# pqn-22 – Prion-like-(Q/N-rich)-domain-bearing protein, Caenorhabditis elegans [H2KZA3]

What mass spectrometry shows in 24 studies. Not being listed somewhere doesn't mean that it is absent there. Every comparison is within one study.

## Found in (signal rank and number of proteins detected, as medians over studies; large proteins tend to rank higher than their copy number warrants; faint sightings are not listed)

  whole organism [#460 of 3800 (7 studies, 130 to 550)]
  whole animal [#500 of 4300 (5 studies, 330 to 620)]
  whole body [#710 of 5100 (5 studies, 600 to 1200)]
  L4 larva [#480 of 1700 (1 study)]
  adult worm [#690 of 2100 (1 study)]
  whole worm [#690 of 1400 (1 study)]
  young adult [#1800 of 5200 (2 studies, 990 to 2700)]
  dauer larva [#1700 of 3100 (1 study)]

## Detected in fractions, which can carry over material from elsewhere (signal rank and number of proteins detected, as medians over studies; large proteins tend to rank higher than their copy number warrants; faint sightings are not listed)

  whole animal, insoluble fraction [#180 of 3900 (1 study)]

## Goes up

  single whole adult Caenorhabditis elegans worms; adult day 10 vs adult day 1: 1.9× (n=10)
  single whole adult Caenorhabditis elegans worms; adult day 5 vs adult day 1: 1.8× (n=11)
  whole adult C. elegans worms; day 5 vs day 1 of adulthood, wild type: 1.6× (n=4)
  whole adult C. elegans worms; daf-2(e1370) vs wild type, both at day 15 of adulthood: 1.7× (n=4)
  whole adult Caenorhabditis elegans worms fed E. coli HT115; adult day 12 vs adult day 2, both control RNAi: 1.6× (n=5)
  1-day-old adult Caenorhabditis elegans wild-type worms; cisplatin (300 ug/ml, 6 h) vs untreated: 1.5× (n=4)
  1-day-old adult Caenorhabditis elegans sek-1 mutant worms; cisplatin (300 ug/ml, 6 h) vs untreated, in sek-1 mutants: 1.5× (n=4)

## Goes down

  whole day-5 adult Caenorhabditis elegans (smg-1 background strain PD8120) grown at 25°C; D76N β2-microglobulin expression vs control strain: 3.8× (n=3)

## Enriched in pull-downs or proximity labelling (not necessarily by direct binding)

  streptavidin pull-downs from L4-stage Caenorhabditis elegans worms grown on OP50 with biotin at 25 C; MSTR-1::TurboID pull-down vs wild-type N2 (no TurboID): quantified only in MSTR-1 TurboID (n=3)